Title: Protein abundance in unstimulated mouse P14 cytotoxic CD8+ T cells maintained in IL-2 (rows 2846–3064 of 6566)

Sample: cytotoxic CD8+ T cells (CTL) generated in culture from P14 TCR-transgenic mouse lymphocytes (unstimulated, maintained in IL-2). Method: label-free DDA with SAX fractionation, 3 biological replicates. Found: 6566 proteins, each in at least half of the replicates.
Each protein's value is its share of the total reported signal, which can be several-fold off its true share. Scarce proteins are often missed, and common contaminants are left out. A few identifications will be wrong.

rank,symbol,name,abundance (ppm),detected in
2846,Arl8a,ADP-ribosylation factor-like protein 8A,19,3/3
2847,Alkbh5,RNA demethylase ALKBH5,19,3/3
2848,Eif4g3,Eukaryotic translation initiation factor 4 gamma 3,19,3/3
2849,Os9,Protein OS-9,19,3/3
2850,Ranbp9,Ran-binding protein 9,19,3/3
2851,Abi3,ABI gene family member 3,19,3/3
2852,Dgkz,Diacylglycerol kinase zeta,19,3/3
2853,Plek,Pleckstrin,19,3/3
2854,Armc1,Armadillo repeat-containing protein 1,19,3/3
2855,Rbm34,RNA-binding protein 34,19,3/3
2856,Mrps15,Small ribosomal subunit protein uS15m,19,3/3
2857,Ube2g1,Ubiquitin-conjugating enzyme E2 G1,19,3/3
2858,Ndufb8,"NADH dehydrogenase [ubiquinone] 1 beta subcomplex subunit 8, mitochondrial",19,3/3
2859,Soat1,Sterol O-acyltransferase 1,19,3/3
2860,Gemin4,Gem (Nuclear organelle) associated protein 4,19,3/3
2861,Churc1,Protein Churchill,19,3/3
2862,Cdkn1a,Cyclin-dependent kinase inhibitor 1,19,3/3
2863,Marcks,Myristoylated alanine-rich C-kinase substrate,19,3/3
2864,Zranb2,Zinc finger Ran-binding domain-containing protein 2,19,3/3
2865,Ndufs8,"NADH dehydrogenase [ubiquinone] iron-sulfur protein 8, mitochondrial",19,3/3
2866,Vti1b,Vesicle transport through interaction with t-SNAREs homolog 1B,19,3/3
2867,Ndufb1,NADH dehydrogenase [ubiquinone] 1 beta subcomplex subunit 1,19,3/3
2868,Add3,Gamma-adducin,19,3/3
2869,Mrps17,Small ribosomal subunit protein uS17m,19,3/3
2870,Toe1,Target of EGR1 protein 1,19,3/3
2871,Orc3,Origin recognition complex subunit 3,19,3/3
2872,Rala,Ras-related protein Ral-A,19,3/3
2873,Dipk2a,Divergent protein kinase domain 2A,19,3/3
2874,Rhof,Rho-related GTP-binding protein RhoF,19,3/3
2875,Pcca,"Propionyl-CoA carboxylase alpha chain, mitochondrial",19,3/3
2876,Ccnt1,Cyclin-T1,19,3/3
2877,Syf2,Pre-mRNA-splicing factor SYF2,19,3/3
2878,Riok3,Serine/threonine-protein kinase RIO3,19,3/3
2879,Atp5if1,"ATPase inhibitor, mitochondrial",19,3/3
2880,Galnt2,Polypeptide N-acetylgalactosaminyltransferase 2,19,3/3
2881,Ccdc22,Coiled-coil domain-containing protein 22,19,3/3
2882,Scamp2,Secretory carrier-associated membrane protein 2,19,3/3
2883,Sh2d3c,SH2 domain-containing protein 3C,19,3/3
2884,Arsb,Arylsulfatase B,19,3/3
2885,Apobr,Apolipoprotein B receptor,19,3/3
2886,Pmvk,Phosphomevalonate kinase,19,3/3
2887,Tgfbr2,TGF-beta receptor type-2,19,3/3
2888,Steep1,STING ER exit protein,19,3/3
2889,Ccdc124,Coiled-coil domain-containing protein 124,19,3/3
2890,Znf593,Zinc finger protein 593,19,3/3
2891,Mlh1,DNA mismatch repair protein Mlh1,19,3/3
2892,Mtmr3,"Phosphatidylinositol-3,5-bisphosphate 3-phosphatase MTMR3",19,3/3
2893,Mrps34,Small ribosomal subunit protein mS34,19,3/3
2894,Polr1d,DNA-directed RNA polymerases I and III subunit RPAC2,19,3/3
2895,Ino80d,INO80 complex subunit D,19,2/3
2896,Rbm6,RNA binding motif protein 6,19,3/3
2897,Hsd17b7,3-keto-steroid reductase/17-beta-hydroxysteroid dehydrogenase 7,19,3/3
2898,Mrpl10,Large ribosomal subunit protein uL10m,19,3/3
2899,Mmut,"Methylmalonyl-CoA mutase, mitochondrial",19,3/3
2900,Prrc2b,Protein PRRC2B,19,3/3
2901,Agfg2,Arf-GAP domain and FG repeat-containing protein 2,19,3/3
2902,Snip1,Smad nuclear-interacting protein 1,19,3/3
2903,Paf1,RNA polymerase II-associated factor 1 homolog,19,3/3
2904,Exoc3,Exocyst complex component 3,19,3/3
2905,Glmn,Glomulin,19,3/3
2906,Gss,Glutathione synthetase,19,3/3
2907,Arhgef7,Rho guanine nucleotide exchange factor 7,19,3/3
2908,Dbr1,Lariat debranching enzyme,19,3/3
2909,Snx19,Sorting nexin-19,19,2/3
2910,Nfil3,Nuclear factor interleukin-3-regulated protein,19,3/3
2911,Plod2,"Procollagen-lysine,2-oxoglutarate 5-dioxygenase 2",18,3/3
2912,Gtf2e2,General transcription factor IIE subunit 2,18,3/3
2913,Parn,Poly(A)-specific ribonuclease PARN,18,3/3
2914,Prc1,Protein regulator of cytokinesis 1,18,3/3
2915,Gnl3l,Guanine nucleotide-binding protein-like 3-like protein,18,3/3
2916,Rcl1,RNA 3'-terminal phosphate cyclase-like protein,18,3/3
2917,Nipsnap1,Protein NipSnap homolog 1,18,3/3
2918,Saal1,Protein SAAL1,18,3/3
2919,Osbpl3,Oxysterol-binding protein-related protein 3,18,3/3
2920,Nhlrc2,NHL repeat-containing protein 2,18,3/3
2921,Man2c1,Alpha-mannosidase 2C1,18,3/3
2922,Zfp91,E3 ubiquitin-protein ligase ZFP91,18,3/3
2923,Parg,Poly(ADP-ribose) glycohydrolase,18,3/3
2924,Kdm2a,Lysine-specific demethylase 2A,18,3/3
2925,Cog5,Conserved oligomeric Golgi complex subunit 5,18,3/3
2926,Ehhadh,Peroxisomal bifunctional enzyme,18,3/3
2927,Trp53i11,Tumor protein p53-inducible protein 11,18,3/3
2928,Ppp1r10,Serine/threonine-protein phosphatase 1 regulatory subunit 10,18,3/3
2929,Cnot10,CCR4-NOT transcription complex subunit 10,18,3/3
2930,Txndc9,Thioredoxin domain-containing protein 9,18,3/3
2931,Smad2,Mothers against decapentaplegic homolog 2,18,3/3
2932,Jpt2,Jupiter microtubule associated homolog 2,18,3/3
2933,Kiaa2013,Uncharacterized protein KIAA2013,18,3/3
2934,Trrap,Transformation/transcription domain-associated protein,18,3/3
2935,Cwc27,Spliceosome-associated protein CWC27 homolog,18,3/3
2936,Mkln1,Muskelin,18,3/3
2937,Tbc1d2b,TBC1 domain family member 2B,18,3/3
2938,Flot1,Flotillin-1,18,3/3
2939,Orc1,Origin recognition complex subunit 1,18,3/3
2940,Mbd3,Methyl-CpG-binding domain protein 3,18,3/3
2941,Cr1l,Complement component receptor 1-like protein,18,3/3
2942,Cds2,Phosphatidate cytidylyltransferase 2,18,3/3
2943,Pole2,DNA polymerase epsilon subunit 2,18,3/3
2944,Stambpl1,AMSH-like protease,18,3/3
2945,Ints7,Integrator complex subunit 7,18,3/3
2946,Ube2h,Ubiquitin-conjugating enzyme E2 H,18,3/3
2947,Pik3ap1,Phosphoinositide 3-kinase adapter protein 1,18,3/3
2948,Msi2,RNA-binding protein Musashi homolog 2,18,3/3
2949,Rheb,GTP-binding protein Rheb,18,3/3
2950,Itch,E3 ubiquitin-protein ligase Itchy,18,3/3
2951,Clasp2,CLIP-associating protein 2,18,3/3
2952,Exosc1,Exosome complex component CSL4,18,3/3
2953,Sgk3,Serine/threonine-protein kinase Sgk3,18,3/3
2954,Gosr1,Golgi SNAP receptor complex member 1,18,3/3
2955,Acot8,Acyl-coenzyme A thioesterase 8,18,3/3
2956,Espl1,Separin,18,3/3
2957,Wdr33,pre-mRNA 3' end processing protein WDR33,18,3/3
2958,Babam1,BRISC and BRCA1-A complex member 1,18,3/3
2959,Med11,Mediator of RNA polymerase II transcription subunit 11,18,3/3
2960,Mafg,Transcription factor MafG,18,3/3
2961,Otud6b,Deubiquitinase OTUD6B,18,3/3
2962,Cct6b,T-complex protein 1 subunit zeta-2,18,3/3
2963,Ell,RNA polymerase II elongation factor ELL,18,3/3
2964,Nudt16,U8 snoRNA-decapping enzyme,18,3/3
2965,Rpf1,Ribosome production factor 1,18,3/3
2966,Aup1,Lipid droplet-regulating VLDL assembly factor AUP1,18,3/3
2967,Galns,N-acetylgalactosamine-6-sulfatase,18,3/3
2968,Cdk5rap3,CDK5 regulatory subunit-associated protein 3,18,3/3
2969,Rrp8,Ribosomal RNA-processing protein 8,18,3/3
2970,Pigk,GPI-anchor transamidase,18,3/3
2971,Gcc2,GRIP and coiled-coil domain-containing protein 2,18,3/3
2972,Cux1,Protein CASP,18,3/3
2973,Pgam5,"Serine/threonine-protein phosphatase PGAM5, mitochondrial",18,3/3
2974,Mesd,LRP chaperone MESD,18,3/3
2975,Wdr76,WD repeat-containing protein 76,18,3/3
2976,Nisch,Nischarin,18,3/3
2977,Taco1,Translational activator of cytochrome c oxidase 1,18,3/3
2978,Pip4k2c,Phosphatidylinositol 5-phosphate 4-kinase type-2 gamma,18,3/3
2979,Rap2b,Ras-related protein Rap-2b,18,3/3
2980,Trir,Telomerase RNA component interacting RNase,18,3/3
2981,Ubr7,Putative E3 ubiquitin-protein ligase UBR7,18,3/3
2982,Hddc2,5'-deoxynucleotidase HDDC2,18,3/3
2983,Hibch,"3-hydroxyisobutyryl-CoA hydrolase, mitochondrial",18,3/3
2984,Pag1,Phosphoprotein associated with glycosphingolipid-enriched microdomains 1,17,3/3
2985,Cdc16,Cell division cycle protein 16 homolog,17,3/3
2986,Rnf2,E3 ubiquitin-protein ligase RING2,17,3/3
2987,Dis3l2,DIS3-like exonuclease 2,17,3/3
2988,Fgd3,"FYVE, RhoGEF and PH domain-containing protein 3",17,3/3
2989,Suv39h1,Histone-lysine N-methyltransferase SUV39H1,17,3/3
2990,Swap70,Switch-associated protein 70,17,3/3
2991,Ptpn18,Tyrosine-protein phosphatase non-receptor type 18,17,3/3
2992,Slfn9,Schlafen family member 9,17,3/3
2993,Galnt3,Polypeptide N-acetylgalactosaminyltransferase 3,17,3/3
2994,Wdr4,tRNA (guanine-N(7)-)-methyltransferase non-catalytic subunit WDR4,17,3/3
2995,Pex14,Peroxisomal membrane protein PEX14,17,3/3
2996,Ube2e1,Ubiquitin-conjugating enzyme E2 E1,17,3/3
2997,Pum2,Pumilio homolog 2,17,3/3
2998,IntS13,Integrator complex subunit 13,17,3/3
2999,Stx4,Syntaxin-4,17,3/3
3000,Dhrs7,Dehydrogenase/reductase SDR family member 7,17,3/3
3001,Fam50a,Protein FAM50A,17,3/3
3002,Cenpv,Centromere protein V,17,3/3
3003,Git1,ARF GTPase-activating protein GIT1,17,3/3
3004,Arfgef1,Brefeldin A-inhibited guanine nucleotide-exchange protein 1,17,3/3
3005,Zfand6,AN1-type zinc finger protein 6,17,3/3
3006,Nipsnap3b,Protein NipSnap homolog 3B,17,2/3
3007,Sp1,Transcription factor Sp1,17,3/3
3008,Aagab,Alpha- and gamma-adaptin-binding protein p34,17,3/3
3009,Magt1,Dolichyl-diphosphooligosaccharide--protein glycosyltransferase subunit MAGT1,17,3/3
3010,Gng10,Guanine nucleotide-binding protein G(I)/G(S)/G(O) subunit gamma-10,17,3/3
3011,Lrrk1,Leucine-rich repeat serine/threonine-protein kinase 1,17,3/3
3012,Nmt2,Glycylpeptide N-tetradecanoyltransferase 2,17,3/3
3013,Mtmr6,"Phosphatidylinositol-3,5-bisphosphate 3-phosphatase MTMR6",17,3/3
3014,Esf1,ESF1 homolog,17,3/3
3015,Dip2b,Disco-interacting protein 2 homolog B,17,3/3
3016,Akap9,A-kinase anchor protein 9,17,3/3
3017,Sugp1,SURP and G-patch domain-containing protein 1,17,3/3
3018,Gaa,Lysosomal alpha-glucosidase,17,3/3
3019,Lnpk,Endoplasmic reticulum junction formation protein lunapark,17,3/3
3020,Trim56,E3 ubiquitin-protein ligase TRIM56,17,3/3
3021,Reps1,RalBP1-associated Eps domain-containing protein 1,17,3/3
3022,Phrf1,PHD and RING finger domain-containing protein 1,17,3/3
3023,Ndufs5,NADH dehydrogenase [ubiquinone] iron-sulfur protein 5,17,3/3
3024,Rtf1,RNA polymerase-associated protein RTF1 homolog,17,3/3
3025,Lactb2,Endoribonuclease LACTB2,17,3/3
3026,Atad5,ATPase family AAA domain-containing protein 5,17,3/3
3027,Rad23a,UV excision repair protein RAD23 homolog A,17,3/3
3028,Galk2,N-acetylgalactosamine kinase,17,3/3
3029,Cd5,T-cell surface glycoprotein CD5,17,3/3
3030,Ppil2,RING-type E3 ubiquitin-protein ligase PPIL2,17,3/3
3031,Traf2,TNF receptor-associated factor 2,17,3/3
3032,Qrich1,Transcriptional regulator QRICH1,17,3/3
3033,Aamp,Angio-associated migratory cell protein,17,3/3
3034,Arfgef2,Brefeldin A-inhibited guanine nucleotide-exchange protein 2,17,3/3
3035,Pepd,Xaa-Pro dipeptidase,17,3/3
3036,Kat7,Histone acetyltransferase KAT7,17,3/3
3037,Yrdc,Threonylcarbamoyl-AMP synthase,17,3/3
3038,Mrps9,Small ribosomal subunit protein uS9m,17,3/3
3039,Slirp,"SRA stem-loop-interacting RNA-binding protein, mitochondrial",17,3/3
3040,Evi2b,Protein EVI2B,17,3/3
3041,Washc5,WASH complex subunit 5,17,3/3
3042,Psme3ip1,PSME3-interacting protein,17,3/3
3043,Bola1,BolA-like protein 1,17,3/3
3044,Tle5,TLE family member 5,17,3/3
3045,Supv3l1,"ATP-dependent RNA helicase SUPV3L1, mitochondrial",17,3/3
3046,Casp6,Caspase-6,17,3/3
3047,Sfr1,Swi5-dependent recombination DNA repair protein 1 homolog,17,3/3
3048,Polr2d,DNA-directed RNA polymerase II subunit RPB4,17,3/3
3049,Cmpk2,"UMP-CMP kinase 2, mitochondrial",17,3/3
3050,Scpep1,Retinoid-inducible serine carboxypeptidase,17,3/3
3051,Ndufa11,NADH dehydrogenase [ubiquinone] 1 alpha subcomplex subunit 11,17,3/3
3052,Vrk3,Serine/threonine-protein kinase VRK3,17,3/3
3053,Stxbp5,Syntaxin-binding protein 5,17,3/3
3054,Prkag1,5'-AMP-activated protein kinase subunit gamma-1,17,3/3
3055,Imp3,U3 small nucleolar ribonucleoprotein protein IMP3,17,3/3
3056,Scaf8,SR-related and CTD-associated factor 8,17,3/3
3057,Pecam1,Platelet endothelial cell adhesion molecule,17,3/3
3058,Mrpl19,Large ribosomal subunit protein bL19m,17,3/3
3059,Ipo11,Importin-11,17,3/3
3060,H2bc26/H2bu2/H2bc21,Histone H2B type 3-B,17,3/3
3061,Znf598,E3 ubiquitin-protein ligase ZNF598,16,3/3
3062,Acot11,Acyl-coenzyme A thioesterase 11,16,3/3
3063,Vps33b,Vacuolar protein sorting-associated protein 33B,16,3/3
3064,Fanci,Fanconi anemia group I protein homolog,16,3/3